# Protein content of human TIG-3 fetal lung fibroblasts (1 to 317 of 6673)

TIG-3 is a non-transformed fibroblast line from human fetal lung. The cells were treated with DMSO, the transcription initiation inhibitor triptolide (which blocks the TFIIH subunit XPB and causes RNA polymerase II degradation) or the elongation inhibitor DRB (which blocks the CDK9 kinase). They were then pulse-labelled with the thymidine analogue EdU and chased for up to 2 hours. After formaldehyde crosslinking and SDS lysis, a portion of each whole-cell lysate was kept for protein measurement, and all of these conditions are pooled here.

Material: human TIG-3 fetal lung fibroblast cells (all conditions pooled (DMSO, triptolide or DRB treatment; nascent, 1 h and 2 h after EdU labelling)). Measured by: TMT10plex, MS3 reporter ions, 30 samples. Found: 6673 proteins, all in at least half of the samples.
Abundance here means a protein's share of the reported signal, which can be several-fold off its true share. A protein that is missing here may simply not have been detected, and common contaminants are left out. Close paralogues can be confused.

1. H2BC18/H2BC5/H2BC4/… Histone H2B type 2-F | 2.9%
2. VIM Vimentin | 2.4%
3. ACTG1/ACTB Actin, cytoplasmic 2 | 1.8%
4. MYH9 Myosin-9 | 1.6%
5. FLNA Filamin-A | 1.6%
6. FN1 Fibronectin | 1.5%
7. PLEC Plectin | 0.94%
8. EEF1A1/EEF1A1P5 Elongation factor 1-alpha 1 | 0.89%
9. H1-4 Histone H1.4 | 0.75%
10. TLN1 Talin-1 | 0.74%
11. RRBP1 Ribosome-binding protein 1 | 0.69%
12. CKAP4 Cytoskeleton-associated protein 4 | 0.65%
13. DYNC1H1 Cytoplasmic dynein 1 heavy chain 1 | 0.62%
14. CLTC Clathrin heavy chain 1 | 0.6%
15. H4C1 Histone H4 | 0.57%
16. PKM Pyruvate kinase PKM | 0.54%
17. MSN Moesin | 0.54%
18. COL6A3 Collagen alpha-3(VI) chain | 0.52%
19. TUBA1B Tubulin alpha-1B chain | 0.48%
20. AHNAK Neuroblast differentiation-associated protein AHNAK | 0.47%
21. UBA52 Ubiquitin-ribosomal protein eL40 fusion protein | 0.46%
22. GAPDH Glyceraldehyde-3-phosphate dehydrogenase | 0.45%
23. LMNA Prelamin-A/C | 0.45%
24. NCL Nucleolin | 0.44%
25. HNRNPA2B1 Heterogeneous nuclear ribonucleoproteins A2/B1 | 0.43%
26. SPTAN1 Spectrin alpha chain, non-erythrocytic 1 | 0.43%
27. HSPA8 Heat shock cognate 71 kDa protein | 0.41%
28. H2AC14/H2AC12/H2AC18/… Histone H2A type 1-J | 0.41%
29. ACTN4 Alpha-actinin-4 | 0.41%
30. ACTN1 Alpha-actinin-1 | 0.39%
31. H3C15/H3-4/H3C1/… Histone H3.2 | 0.39%
32. RPLP0 Large ribosomal subunit protein uL10 | 0.36%
33. HNRNPU Heterogeneous nuclear ribonucleoprotein U | 0.34%
34. CAVIN1 Caveolae-associated protein 1 | 0.34%
35. TUBB Tubulin beta chain | 0.33%
36. FLNB Filamin-B | 0.33%
37. RPS7 Small ribosomal subunit protein eS7 | 0.33%
38. PRKDC DNA-dependent protein kinase catalytic subunit | 0.31%
39. RPS3A Small ribosomal subunit protein eS1 | 0.3%
40. H1-5 Histone H1.5 | 0.3%
41. RPL4 Large ribosomal subunit protein uL4 | 0.29%
42. HDLBP Vigilin | 0.29%
43. COL12A1 Collagen alpha-1(XII) chain | 0.28%
44. VCL Vinculin | 0.28%
45. IQGAP1 Ras GTPase-activating-like protein IQGAP1 | 0.28%
46. SPTBN1 Spectrin beta chain, non-erythrocytic 1 | 0.28%
47. HNRNPM Heterogeneous nuclear ribonucleoprotein M | 0.27%
48. RPS26/RPS26P11 Small ribosomal subunit protein eS26 | 0.26%
49. CFL1 Cofilin-1 | 0.25%
50. HNRNPA1/HNRNPA1L2 Heterogeneous nuclear ribonucleoprotein A1 | 0.25%
51. RPS3 Small ribosomal subunit protein uS3 | 0.25%
52. HSPA5 Endoplasmic reticulum chaperone BiP | 0.24%
53. H1-3 Histone H1.3 | 0.24%
54. HMGN2 Non-histone chromosomal protein HMG-17 | 0.24%
55. MYH10 Myosin-10 | 0.23%
56. MYOF Myoferlin | 0.23%
57. MACF1 Microtubule actin crosslinking factor 1 | 0.23%
58. RPL11 Large ribosomal subunit protein uL5 | 0.23%
59. EEF2 Elongation factor 2 | 0.22%
60. COL6A1 Collagen alpha-1(VI) chain | 0.21%
61. CALD1 Caldesmon 1 | 0.21%
62. RPN1 Dolichyl-diphosphooligosaccharide--protein glycosyltransferase subunit 1 | 0.21%
63. HNRNPK Heterogeneous nuclear ribonucleoprotein K | 0.21%
64. P4HB Protein disulfide-isomerase | 0.2%
65. FASN Fatty acid synthase | 0.2%
66. SYNCRIP Heterogeneous nuclear ribonucleoprotein Q | 0.2%
67. MYO1C Unconventional myosin-Ic | 0.2%
68. DDX1 ATP-dependent RNA helicase DDX1 | 0.2%
69. COPA Coatomer subunit alpha | 0.19%
70. RPL9 Large ribosomal subunit protein uL6 | 0.19%
71. GSN Gelsolin | 0.19%
72. MATR3 Matrin-3 | 0.18%
73. DST Dystonin | 0.18%
74. NPM1 Nucleophosmin | 0.18%
75. HNRNPA3 Heterogeneous nuclear ribonucleoprotein A3 | 0.18%
76. XRCC6 X-ray repair cross-complementing protein 6 | 0.18%
77. SNRNP200 U5 small nuclear ribonucleoprotein 200 kDa helicase | 0.17%
78. RBMX RNA-binding motif protein, X chromosome | 0.17%
79. SERPINH1 Serpin H1 | 0.17%
80. LRRC59 Leucine-rich repeat-containing protein 59 | 0.17%
81. EIF3A Eukaryotic translation initiation factor 3 subunit A | 0.17%
82. CAP1 Adenylyl cyclase-associated protein 1 | 0.17%
83. ANXA6 Annexin A6 | 0.16%
84. ENO1 Alpha-enolase | 0.16%
85. HSP90AB1 Heat shock protein HSP 90-beta | 0.16%
86. HNRNPC Heterogeneous nuclear ribonucleoprotein C | 0.16%
87. TPM1 Tropomyosin 1 | 0.16%
88. ILF3 Interleukin enhancer-binding factor 3 | 0.15%
89. TAGLN Transgelin | 0.15%
90. EEF1G Elongation factor 1-gamma | 0.15%
91. GCN1 Stalled ribosome sensor GCN1 | 0.15%
92. HNRNPR Heterogeneous nuclear ribonucleoprotein R | 0.15%
93. ANXA2/ANXA2P2 Annexin A2 | 0.15%
94. NUMA1 Nuclear mitotic apparatus protein 1 | 0.15%
95. TPR Nucleoprotein TPR | 0.14%
96. HSPB1 Heat shock protein beta-1 | 0.14%
97. DDX21 Nucleolar RNA helicase 2 | 0.14%
98. HNRNPA0 Heterogeneous nuclear ribonucleoprotein A0 | 0.14%
99. RPL31 Large ribosomal subunit protein eL31 | 0.14%
100. MAP1B Microtubule-associated protein 1B | 0.14%
101. TRIM28 Transcription intermediary factor 1-beta | 0.14%
102. H2BC21/H2BC3/H2BC17/… Histone H2B type 2-E | 0.14%
103. SEPTIN7 Septin-7 | 0.14%
104. CALR Calreticulin | 0.14%
105. DHX9 ATP-dependent RNA helicase A | 0.14%
106. HNRNPD Heterogeneous nuclear ribonucleoprotein D0 | 0.14%
107. ACLY ATP-citrate synthase | 0.14%
108. PRPF8 Pre-mRNA-processing-splicing factor 8 | 0.14%
109. SEPTIN9 Septin-9 | 0.14%
110. RPN2 Dolichyl-diphosphooligosaccharide--protein glycosyltransferase subunit 2 | 0.14%
111. PGK1 Phosphoglycerate kinase 1 | 0.14%
112. HNRNPDL Heterogeneous nuclear ribonucleoprotein D-like | 0.14%
113. SF3B3 Splicing factor 3B subunit 3 | 0.13%
114. VCP Transitional endoplasmic reticulum ATPase | 0.13%
115. COPB2 Coatomer subunit beta' | 0.13%
116. RPL17 Large ribosomal subunit protein uL22 | 0.13%
117. RPS2 Small ribosomal subunit protein uS5 | 0.13%
118. CORO1C Coronin-1C | 0.13%
119. VDAC1 Non-selective voltage-gated ion channel VDAC1 | 0.13%
120. PDIA3 Protein disulfide-isomerase A3 | 0.13%
121. SND1 Staphylococcal nuclease domain-containing protein 1 | 0.13%
122. KTN1 Kinectin | 0.13%
123. HSPG2 Basement membrane-specific heparan sulfate proteoglycan core protein | 0.13%
124. LMNB1 Lamin-B1 | 0.13%
125. LDHA L-lactate dehydrogenase A chain | 0.12%
126. RPS4X Small ribosomal subunit protein eS4, X isoform | 0.12%
127. MYH14 Myosin-14 | 0.12%
128. MVP Major vault protein | 0.12%
129. EFTUD2 116 kDa U5 small nuclear ribonucleoprotein component | 0.12%
130. EEF1B2 Elongation factor 1-beta | 0.12%
131. COPB1 Coatomer subunit beta | 0.12%
132. EIF4G1 Eukaryotic translation initiation factor 4 gamma 1 | 0.12%
133. LRPPRC Leucine-rich PPR motif-containing protein, mitochondrial | 0.12%
134. RPL7A Large ribosomal subunit protein eL8 | 0.12%
135. WDR1 WD repeat-containing protein 1 | 0.12%
136. EEA1 Early endosome antigen 1 | 0.11%
137. DDX3X ATP-dependent RNA helicase DDX3X | 0.11%
138. SSB Lupus La protein | 0.11%
139. HSP90B1 Endoplasmin | 0.11%
140. RPL23A Large ribosomal subunit protein uL23 | 0.11%
141. TKT Transketolase | 0.11%
142. RPL12 Large ribosomal subunit protein uL11 | 0.11%
143. EZR Ezrin | 0.11%
144. EPRS1 Bifunctional glutamate/proline--tRNA ligase | 0.11%
145. XPO1 Exportin-1 | 0.11%
146. MCM3 DNA replication licensing factor MCM3 | 0.11%
147. RANBP2 E3 SUMO-protein ligase RanBP2 | 0.11%
148. P4HA1 Prolyl 4-hydroxylase subunit alpha-1 | 0.11%
149. LMO7 LIM domain 7 | 0.11%
150. RPL15 Large ribosomal subunit protein eL15 | 0.11%
151. KIF5B Kinesin-1 heavy chain | 0.11%
152. LARS1 Leucine--tRNA ligase, cytoplasmic | 0.11%
153. VDAC2 Non-selective voltage-gated ion channel VDAC2 | 0.11%
154. H1-2 Histone H1.2 | 0.11%
155. SLC25A6 ADP/ATP translocase 3 | 0.1%
156. RPL7 Large ribosomal subunit protein uL30 | 0.1%
157. A8K3K1 cDNA FLJ78096, highly similar to Homo sapiens actin, alpha, cardiac muscle (ACTC), mRNA | 0.1%
158. HNRNPH1 Heterogeneous nuclear ribonucleoprotein H | 0.1%
159. HEL-S-273 Epididymis secretory protein Li 273 | 0.1%
160. NONO Non-POU domain-containing octamer-binding protein | 0.1%
161. ASPH Aspartyl/asparaginyl beta-hydroxylase | 0.1%
162. NOMO1 BOS complex subunit NOMO1 | 0.1%
163. NACA Nascent polypeptide-associated complex subunit alpha, muscle-specific form | 0.1%
164. TOP2B DNA topoisomerase 2-beta | 0.1%
165. CCT4 T-complex protein 1 subunit delta | 0.099%
166. RPL18A Large ribosomal subunit protein eL20 | 0.098%
167. PLOD1 Procollagen-lysine,2-oxoglutarate 5-dioxygenase 1 | 0.097%
168. U2AF2 Splicing factor U2AF 65 kDa subunit | 0.097%
169. EIF4A1 Eukaryotic initiation factor 4A-I | 0.096%
170. RPL10A Large ribosomal subunit protein uL1 | 0.096%
171. AP2A1 AP-2 complex subunit alpha-1 | 0.095%
172. GOLGB1 Golgin subfamily B member 1 | 0.095%
173. RAN GTP-binding nuclear protein Ran | 0.095%
174. SEPTIN11 Septin-11 | 0.095%
175. ARCN1 Coatomer subunit delta | 0.094%
176. XRCC5 X-ray repair cross-complementing protein 5 | 0.093%
177. IARS1 Isoleucine--tRNA ligase, cytoplasmic | 0.093%
178. NES Nestin | 0.093%
179. RAI14 Ankycorbin | 0.092%
180. ANXA1 Annexin A1 | 0.092%
181. UTRN Utrophin | 0.092%
182. CAND1 Cullin-associated NEDD8-dissociated protein 1 | 0.092%
183. RPS18 Small ribosomal subunit protein uS13 | 0.091%
184. LMNB2 Lamin-B2 | 0.09%
185. RPL6 Large ribosomal subunit protein eL6 | 0.09%
186. SF3B2 Splicing factor 3B subunit 2 | 0.089%
187. SERBP1 SERPINE1 mRNA-binding protein 1 | 0.089%
188. CKAP5 Cytoskeleton-associated protein 5 | 0.088%
189. TRIO Triple functional domain protein | 0.088%
190. CTTN Src substrate cortactin | 0.088%
191. PARP1 Poly [ADP-ribose] polymerase 1 | 0.087%
192. PDLIM1 PDZ and LIM domain protein 1 | 0.086%
193. RPS16 Small ribosomal subunit protein uS9 | 0.086%
194. TPM4 Tropomyosin alpha-4 chain | 0.085%
195. COPG1 Coatomer subunit gamma-1 | 0.085%
196. CCT8 T-complex protein 1 subunit theta | 0.085%
197. RARS1 Arginine--tRNA ligase, cytoplasmic | 0.084%
198. PTBP1 Polypyrimidine tract-binding protein 1 | 0.084%
199. MYO1B Unconventional myosin-Ib | 0.084%
200. EHD2 EH domain-containing protein 2 | 0.083%
201. PSMC3 26S proteasome regulatory subunit 6A | 0.083%
202. IGF2BP1 Insulin-like growth factor 2 mRNA-binding protein 1 | 0.082%
203. ESYT1 Extended synaptotagmin-1 | 0.082%
204. MYL6 Myosin light polypeptide 6 | 0.081%
205. VDAC3 Non-selective voltage-gated ion channel VDAC3 | 0.081%
206. LDHB L-lactate dehydrogenase B chain | 0.081%
207. PDIA4 Protein disulfide-isomerase A4 | 0.081%
208. EIF3C/EIF3CL Eukaryotic translation initiation factor 3 subunit C | 0.081%
209. MAP4 Microtubule-associated protein 4 | 0.081%
210. GOLGA4 Golgin subfamily A member 4 | 0.08%
211. SFPQ Splicing factor, proline- and glutamine-rich | 0.08%
212. HSP90AA1 Heat shock protein HSP 90-alpha | 0.08%
213. HNRNPAB Heterogeneous nuclear ribonucleoprotein A/B | 0.079%
214. ALDOA Fructose-bisphosphate aldolase A | 0.078%
215. HMGB1/HMGB1P1 High mobility group protein B1 | 0.078%
216. TPI1 Triosephosphate isomerase | 0.078%
217. SF3B1 Splicing factor 3B subunit 1 | 0.077%
218. ALDH18A1 Delta-1-pyrroline-5-carboxylate synthase | 0.077%
219. UACA Uveal autoantigen with coiled-coil domains and ankyrin repeats | 0.077%
220. GDI2 Rab GDP dissociation inhibitor beta | 0.076%
221. BZW1 eIF5-mimic protein 2 | 0.076%
222. AP2B1 AP-2 complex subunit beta | 0.076%
223. UGDH UDP-glucose 6-dehydrogenase | 0.075%
224. IPO5 Importin-5 | 0.075%
225. RPS9 Small ribosomal subunit protein uS4 | 0.075%
226. DCTN2 Dynactin subunit 2 | 0.075%
227. RPL29 Large ribosomal subunit protein eL29 | 0.075%
228. FKBP10 Peptidyl-prolyl cis-trans isomerase FKBP10 | 0.075%
229. PPIA Peptidyl-prolyl cis-trans isomerase A | 0.073%
230. RPS8 Small ribosomal subunit protein eS8 | 0.073%
231. RUVBL1 RuvB-like 1 | 0.073%
232. RDX Radixin | 0.073%
233. RPS10 Small ribosomal subunit protein eS10 | 0.073%
234. DCTN1 Dynactin subunit 1 | 0.073%
235. DNMT1 DNA (cytosine-5)-methyltransferase 1 | 0.073%
236. ILF2 Interleukin enhancer-binding factor 2 | 0.073%
237. RPL3 Large ribosomal subunit protein uL3 | 0.073%
238. IMMT MICOS complex subunit MIC60 | 0.072%
239. RPS5 Small ribosomal subunit protein uS7 | 0.072%
240. SPATS2L SPATS2-like protein | 0.072%
241. TJP1 Tight junction protein 1 | 0.071%
242. RPL13A Large ribosomal subunit protein uL13 | 0.071%
243. TNC Tenascin | 0.071%
244. STIP1 Stress-induced-phosphoprotein 1 | 0.07%
245. SMCHD1 Structural maintenance of chromosomes flexible hinge domain-containing protein 1 | 0.07%
246. COL6A2 Collagen alpha-2(VI) chain | 0.07%
247. FBL rRNA 2'-O-methyltransferase fibrillarin | 0.07%
248. RAB1A Ras-related protein Rab-1A | 0.07%
249. DHX15 ATP-dependent RNA helicase DHX15 | 0.07%
250. MTHFD1 C-1-tetrahydrofolate synthase, cytoplasmic | 0.07%
251. RPL23 Large ribosomal subunit protein uL14 | 0.07%
252. RPS13 Small ribosomal subunit protein uS15 | 0.069%
253. TRIM25 | 0.069%
254. HSPA9 Stress-70 protein, mitochondrial | 0.069%
255. NME2 Nucleoside diphosphate kinase B | 0.069%
256. SMC1A Structural maintenance of chromosomes protein 1A | 0.068%
257. PDCD11 Protein RRP5 homolog | 0.068%
258. TRA2B Transformer-2 protein homolog beta | 0.068%
259. PFN1 Profilin-1 | 0.068%
260. TAGLN2 Transgelin-2 | 0.068%
261. SEPTIN2 Septin-2 | 0.068%
262. CSDE1 Cold shock domain-containing protein E1 | 0.067%
263. TUBB3 Tubulin beta-3 chain | 0.067%
264. ARF1/ARF3 ADP-ribosylation factor 1 | 0.067%
265. PALLD Palladin | 0.067%
266. SACS Sacsin | 0.067%
267. KHSRP Far upstream element-binding protein 2 | 0.067%
268. EIF5A/EIF5AL1 Eukaryotic translation initiation factor 5A-1 | 0.067%
269. RTCB RNA-splicing ligase RtcB homolog | 0.067%
270. CCT6A T-complex protein 1 subunit zeta | 0.067%
271. RACK1 Small ribosomal subunit protein RACK1 | 0.067%
272. PABPC1 Polyadenylate-binding protein 1 | 0.066%
273. FSCN1 Fascin | 0.066%
274. COL1A1 Collagen alpha-1(I) chain | 0.066%
275. HNRNPH3 Heterogeneous nuclear ribonucleoprotein H3 | 0.065%
276. DBN1 Drebrin | 0.065%
277. SEC31A Protein transport protein Sec31A | 0.065%
278. DDX17 Probable ATP-dependent RNA helicase DDX17 | 0.065%
279. CTNND1 Catenin delta-1 | 0.065%
280. ATP2A2 Sarcoplasmic/endoplasmic reticulum calcium ATPase 2 | 0.065%
281. MCM7 DNA replication licensing factor MCM7 | 0.065%
282. ANXA5 Annexin A5 | 0.065%
283. PPP1R12A Protein phosphatase 1 regulatory subunit 12A | 0.064%
284. SYNE1 Nesprin-1 | 0.064%
285. KPNB1 Importin subunit beta-1 | 0.064%
286. HNRNPF Heterogeneous nuclear ribonucleoprotein F | 0.064%
287. TMPO Lamina-associated polypeptide 2, isoform alpha | 0.064%
288. NOP58 Nucleolar protein 58 | 0.064%
289. FUS RNA-binding protein FUS | 0.064%
290. TARDBP TAR DNA-binding protein 43 | 0.064%
291. RBM39 RNA-binding protein 39 | 0.063%
292. VARS1 Valine--tRNA ligase | 0.063%
293. LASP1 LIM and SH3 domain protein 1 | 0.062%
294. RPL18 Large ribosomal subunit protein eL18 | 0.062%
295. U2AF1 Splicing factor U2AF 35 kDa subunit | 0.062%
296. MAP1A Microtubule-associated protein 1A | 0.062%
297. SMARCA5 SWI/SNF-related matrix-associated actin-dependent regulator of chromatin subfamily A member 5 | 0.061%
298. EIF3L Eukaryotic translation initiation factor 3 subunit L | 0.06%
299. VPS35 Vacuolar protein sorting-associated protein 35 | 0.06%
300. HK1 Hexokinase-1 | 0.06%
301. RPS19 Small ribosomal subunit protein eS19 | 0.059%
302. CAV1 Caveolin | 0.059%
303. PSMD2 26S proteasome non-ATPase regulatory subunit 2 | 0.059%
304. PRMT1 Protein arginine N-methyltransferase 1 | 0.058%
305. CTNNA1 Catenin alpha-1 | 0.058%
306. DRIP4 Programmed cell death 6-interacting protein | 0.058%
307. CAPRIN1 Caprin-1 | 0.058%
308. THBS1 Thrombospondin-1 | 0.058%
309. TOP1 DNA topoisomerase 1 | 0.057%
310. CNN2 Calponin-2 | 0.057%
311. PDIA6 Protein disulfide-isomerase A6 | 0.057%
312. MYLK Myosin light chain kinase, smooth muscle | 0.057%
313. DDX5 Probable ATP-dependent RNA helicase DDX5 | 0.056%
314. THRAP3 Thyroid hormone receptor-associated protein 3 | 0.056%
315. STT3A Dolichyl-diphosphooligosaccharide--protein glycosyltransferase subunit STT3A | 0.055%
316. HSD17B4 Peroxisomal multifunctional enzyme type 2 | 0.055%
317. SMC3 Structural maintenance of chromosomes protein 3 | 0.055%

Histones and vimentin lead the list, followed by actin, non-muscle myosin-9, filamins, plectin and talin, which reflects the large cytoskeleton and adhesion machinery of fibroblasts. Fibronectin and collagens VI and XII rank high, consistent with the extracellular matrix these cells secrete. The lysate was made from formaldehyde-crosslinked cells and pools DMSO-treated control and transcription-inhibited samples.